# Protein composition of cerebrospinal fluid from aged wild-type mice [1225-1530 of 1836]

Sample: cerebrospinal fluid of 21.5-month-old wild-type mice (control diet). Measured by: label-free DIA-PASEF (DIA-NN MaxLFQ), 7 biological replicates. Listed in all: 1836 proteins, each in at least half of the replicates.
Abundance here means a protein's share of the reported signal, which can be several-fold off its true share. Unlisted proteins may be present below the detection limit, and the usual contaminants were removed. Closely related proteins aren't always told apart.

| rank | gene name | share (ppm) |
| --- | --- | --- |
| 1225 | Mvp | 39 |
| 1226 | Fgl1 | 39 |
| 1227 | Col6a2 | 39 |
| 1228 | Unc5b | 39 |
| 1229 | Bche | 39 |
| 1230 | Mertk | 39 |
| 1231 | Fuca2 | 39 |
| 1232 | Dpp4 | 39 |
| 1233 | Rpl13 | 39 |
| 1234 | Msra | 39 |
| 1235 | Ephb6 | 39 |
| 1236 | Rock2 | 39 |
| 1237 | Cxadr | 38 |
| 1238 | Rpl15 | 38 |
| 1239 | Nrp2 | 38 |
| 1240 | Unc5c | 38 |
| 1241 | Pcsk2 | 38 |
| 1242 | Pld4 | 38 |
| 1243 | Plpbp | 38 |
| 1244 | Cs | 38 |
| 1245 | Arl8b | 38 |
| 1246 | Dpysl3 | 38 |
| 1247 | Hs6st3 | 38 |
| 1248 | Rbbp9 | 38 |
| 1249 | Sema3a | 38 |
| 1250 | Crk | 38 |
| 1251 | Rplp2 | 38 |
| 1252 | Rpl17 | 38 |
| 1253 | Idua | 37 |
| 1254 | Tagln3 | 37 |
| 1255 | Ppa1 | 37 |
| 1256 | Rpl35a | 37 |
| 1257 | Rab2a | 37 |
| 1258 | B4galt1 | 37 |
| 1259 | Arpc2 | 37 |
| 1260 | Sema3g | 37 |
| 1261 | Cfhr4 | 37 |
| 1262 | Anp32a | 37 |
| 1263 | Creg1 | 37 |
| 1264 | Nagk | 37 |
| 1265 | Crabp2 | 37 |
| 1266 | Aco1 | 37 |
| 1267 | Adprh | 37 |
| 1268 | Ncl | 37 |
| 1269 | Actr3 | 37 |
| 1270 | Fus | 36 |
| 1271 | Ppp3ca | 36 |
| 1272 | Capn2 | 36 |
| 1273 | Psmb10 | 36 |
| 1274 | Tagln | 36 |
| 1275 | Cntn3 | 36 |
| 1276 | Eef1d | 36 |
| 1277 | Amph | 36 |
| 1278 | Gfus | 36 |
| 1279 | Vps29 | 36 |
| 1280 | Vwa1 | 36 |
| 1281 | Rpl28 | 36 |
| 1282 | Rps2 | 36 |
| 1283 | Rps15a | 36 |
| 1284 | Rab18 | 36 |
| 1285 | Psmb2 | 36 |
| 1286 | Efhd2 | 36 |
| 1287 | Mtpn | 35 |
| 1288 | Flrt1 | 35 |
| 1289 | Rap1a/Rap1b | 35 |
| 1290 | Dars1 | 35 |
| 1291 | Cdh6 | 35 |
| 1292 | Copa | 35 |
| 1293 | Plbd2 | 35 |
| 1294 | Mylk | 35 |
| 1295 | Ces2e | 35 |
| 1296 | Adam23 | 35 |
| 1297 | Pdcd6ip | 35 |
| 1298 | Erp44 | 35 |
| 1299 | 5430402E10Rik | 35 |
| 1300 | Isg15 | 35 |
| 1301 | Ola1 | 35 |
| 1302 | Acaa2 | 35 |
| 1303 | Hal | 35 |
| 1304 | Septin7 | 35 |
| 1305 | Rpl7a | 35 |
| 1306 | Pea15 | 34 |
| 1307 | Bpnt1 | 34 |
| 1308 | Tufm | 34 |
| 1309 | Uba1y/Uba1 | 34 |
| 1310 | Icam5 | 34 |
| 1311 | Acat1 | 34 |
| 1312 | Pgm3 | 34 |
| 1313 | Iqgap1 | 34 |
| 1314 | Kit | 34 |
| 1315 | Tbcb | 34 |
| 1316 | Khsrp | 34 |
| 1317 | Ifi47 | 34 |
| 1318 | Galk1 | 34 |
| 1319 | Rpl6 | 34 |
| 1320 | Siae | 34 |
| 1321 | Ddr1 | 34 |
| 1322 | Coro1a | 34 |
| 1323 | Arpc3 | 33 |
| 1324 | Ecm2 | 33 |
| 1325 | Mmrn2 | 33 |
| 1326 | Ppp1ca/Ppp1cb/Ppp1cc | 33 |
| 1327 | Rps9 | 33 |
| 1328 | G6pdx | 33 |
| 1329 | Coro1b | 33 |
| 1330 | Vps35 | 33 |
| 1331 | Mdga1 | 33 |
| 1332 | Cela1 | 32 |
| 1333 | Timp3 | 32 |
| 1334 | Man2a1 | 32 |
| 1335 | Kazald1 | 32 |
| 1336 | Cbr2 | 32 |
| 1337 | Ttc38 | 32 |
| 1338 | Ap1b1/Ap2b1 | 32 |
| 1339 | Mien1 | 32 |
| 1340 | Gstt3 | 32 |
| 1341 | Txnrd2 | 32 |
| 1342 | Pcyox1 | 32 |
| 1343 | Tgfbr1 | 32 |
| 1344 | Srm | 31 |
| 1345 | Elfn2 | 31 |
| 1346 | Copg1 | 31 |
| 1347 | Eif2s2 | 31 |
| 1348 | Eif3j1/Eif3j2 | 31 |
| 1349 | Fkbp1a | 31 |
| 1350 | Acy1 | 31 |
| 1351 | Tafa2 | 31 |
| 1352 | Ppt1 | 31 |
| 1353 | Twsg1 | 31 |
| 1354 | Rpl8 | 31 |
| 1355 | Bmp1 | 31 |
| 1356 | Hs6st1 | 31 |
| 1357 | Dpp3 | 31 |
| 1358 | Folr2 | 31 |
| 1359 | Glb1 | 31 |
| 1360 | Mbp | 31 |
| 1361 | Notch3 | 31 |
| 1362 | Ighv1-78 | 31 |
| 1363 | Rpl3 | 31 |
| 1364 | Rps3a | 31 |
| 1365 | Sgta | 31 |
| 1366 | Pfkp | 31 |
| 1367 | Psmc2 | 31 |
| 1368 | Clta | 30 |
| 1369 | Naxd | 30 |
| 1370 | Rps23 | 30 |
| 1371 | Ppp2cb/Ppp2ca | 30 |
| 1372 | Dpp6 | 30 |
| 1373 | Psma5 | 30 |
| 1374 | Tbca | 30 |
| 1375 | Eln | 30 |
| 1376 | Rpsa | 30 |
| 1377 | Spint1 | 29 |
| 1378 | Fahd2a | 29 |
| 1379 | Pdap1 | 29 |
| 1380 | Lancl1 | 29 |
| 1381 | Cpm | 29 |
| 1382 | Adamts2 | 29 |
| 1383 | Thop1 | 29 |
| 1384 | Yars1 | 29 |
| 1385 | Rpl31 | 29 |
| 1386 | Nxn | 29 |
| 1387 | Plod2 | 29 |
| 1388 | Gclc | 29 |
| 1389 | Atp6v1b2 | 29 |
| 1390 | Nars1 | 29 |
| 1391 | Ppp2r2a | 28 |
| 1392 | Cbr3 | 28 |
| 1393 | Obp1b | 28 |
| 1394 | Cryz | 28 |
| 1395 | S100a10 | 28 |
| 1396 | Eif3a | 28 |
| 1397 | Fut11 | 28 |
| 1398 | Gars1 | 28 |
| 1399 | Nif3l1 | 28 |
| 1400 | Elob | 28 |
| 1401 | Tmem132c | 28 |
| 1402 | Thbs1 | 28 |
| 1403 | Dlat | 28 |
| 1404 | Pamr1 | 28 |
| 1405 | Ppil1 | 28 |
| 1406 | B3GNT2 | 28 |
| 1407 | Dnase1 | 28 |
| 1408 | Emilin1 | 28 |
| 1409 | Lect2 | 28 |
| 1410 | Ap1g1 | 28 |
| 1411 | Mup13 | 28 |
| 1412 | Ppp1r7 | 27 |
| 1413 | B4galnt1 | 27 |
| 1414 | Gpx4 | 27 |
| 1415 | Dnase2 | 27 |
| 1416 | Bmp6 | 27 |
| 1417 | Hnmt | 27 |
| 1418 | Tsn | 27 |
| 1419 | Acly | 27 |
| 1420 | Vnn1 | 27 |
| 1421 | Samhd1 | 27 |
| 1422 | Npc1 | 27 |
| 1423 | Acp6 | 27 |
| 1424 | Pdhb | 27 |
| 1425 | Itgb1 | 27 |
| 1426 | Hnrnpul1 | 27 |
| 1427 | Rps7 | 27 |
| 1428 | Lrtm2 | 27 |
| 1429 | Capn1 | 27 |
| 1430 | Hprt1 | 27 |
| 1431 | Coro1c | 27 |
| 1432 | Kif5b | 27 |
| 1433 | Aldh6a1 | 26 |
| 1434 | Chil3 | 26 |
| 1435 | Slitrk4 | 26 |
| 1436 | Sema6b | 26 |
| 1437 | Sars1 | 26 |
| 1438 | Rcsd1 | 26 |
| 1439 | Tars1 | 26 |
| 1440 | Rpl5 | 26 |
| 1441 | Map1a | 26 |
| 1442 | Anp32b | 26 |
| 1443 | Adgrb3 | 26 |
| 1444 | Pcdh8 | 26 |
| 1445 | Erp29 | 26 |
| 1446 | Ca4 | 26 |
| 1447 | Pls3 | 26 |
| 1448 | Ifit1 | 26 |
| 1449 | Kpnb1 | 26 |
| 1450 | Itgb2 | 25 |
| 1451 | Rabif | 25 |
| 1452 | Cryl1 | 25 |
| 1453 | Ddx39b | 25 |
| 1454 | Fat1 | 25 |
| 1455 | Slc25a4/Slc25a5 | 25 |
| 1456 | Agl | 25 |
| 1457 | Loxl3 | 25 |
| 1458 | Cast | 25 |
| 1459 | Rbm3 | 25 |
| 1460 | Septin11 | 25 |
| 1461 | Ogdh | 25 |
| 1462 | Ube2k | 25 |
| 1463 | Rplp0 | 25 |
| 1464 | Srsf1 | 25 |
| 1465 | Tie1 | 25 |
| 1466 | Arl3 | 24 |
| 1467 | Rcn1 | 24 |
| 1468 | Paics | 24 |
| 1469 | Sdhb | 24 |
| 1470 | Glyat | 24 |
| 1471 | Cyrib | 24 |
| 1472 | S100a1 | 24 |
| 1473 | Gmds | 24 |
| 1474 | Qprt | 24 |
| 1475 | Plin4 | 24 |
| 1476 | Adamtsl1 | 24 |
| 1477 | C1qtnf1 | 24 |
| 1478 | As3mt | 24 |
| 1479 | Rab1a | 24 |
| 1480 | Islr2 | 24 |
| 1481 | Matn2 | 24 |
| 1482 | Pcdh19 | 24 |
| 1483 | Cdh10 | 24 |
| 1484 | Rtn1 | 24 |
| 1485 | Hnrnpa1 | 24 |
| 1486 | Angptl3 | 24 |
| 1487 | Gsdma | 24 |
| 1488 | Kiaa0319l | 23 |
| 1489 | Ensa | 23 |
| 1490 | Atrn | 23 |
| 1491 | Lxn | 23 |
| 1492 | Pcbp2 | 23 |
| 1493 | Atp6v1a | 23 |
| 1494 | Entpd6 | 23 |
| 1495 | Galk2 | 23 |
| 1496 | Thbd | 23 |
| 1497 | Q3UST5 | 23 |
| 1498 | Mapk3 | 23 |
| 1499 | Ext2 | 23 |
| 1500 | Pabpc1 | 23 |
| 1501 | St13 | 23 |
| 1502 | Dbh | 23 |
| 1503 | Hnrnpd | 23 |
| 1504 | Psmb3 | 23 |
| 1505 | Igkv8-19 | 23 |
| 1506 | Vwc2l | 23 |
| 1507 | Ifit3 | 23 |
| 1508 | S100a9 | 23 |
| 1509 | Hsph1 | 22 |
| 1510 | Galnt18 | 22 |
| 1511 | Ruvbl2 | 22 |
| 1512 | Gstt2 | 22 |
| 1513 | Pdlim1 | 22 |
| 1514 | Stat1 | 22 |
| 1515 | Txndc5 | 22 |
| 1516 | Gstz1 | 22 |
| 1517 | Hnrnpab | 22 |
| 1518 | Adam10 | 22 |
| 1519 | Rps20 | 22 |
| 1520 | Dctn1 | 22 |
| 1521 | Carhsp1 | 22 |
| 1522 | Creld2 | 22 |
| 1523 | Ncstn | 22 |
| 1524 | Pitpna | 22 |
| 1525 | Adi1 | 22 |
| 1526 | Septin9 | 21 |
| 1527 | Hspa4l | 21 |
| 1528 | Slitrk3 | 21 |
| 1529 | Pacsin2 | 21 |
| 1530 | Syt2 | 21 |